== CTHT_0056640 – Putative cohesin complex protein, Chaetomium thermophilum ==

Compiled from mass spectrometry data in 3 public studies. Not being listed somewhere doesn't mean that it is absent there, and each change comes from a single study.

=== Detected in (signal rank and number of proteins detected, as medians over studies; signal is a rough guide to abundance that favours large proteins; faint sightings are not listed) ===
* cultured cells	#1700 of 5000 (1 study)
* mycelium	#2500 of 3700 (1 study)

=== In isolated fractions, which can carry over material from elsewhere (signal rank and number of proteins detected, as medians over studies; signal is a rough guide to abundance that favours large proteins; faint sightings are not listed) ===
* cultured cells, high-molecular-weight SEC fractions	#890 of 3000 (1 study)